PC O-39:4

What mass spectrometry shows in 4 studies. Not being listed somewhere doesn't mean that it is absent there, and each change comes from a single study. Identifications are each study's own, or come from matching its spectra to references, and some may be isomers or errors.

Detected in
• skeletal muscle (Danio rerio) — 1 study
• MIA PaCa-2 cells (Homo sapiens) — 1 study
• blood plasma (Mus musculus) — 1 study
• lung (Mus musculus) — 1 study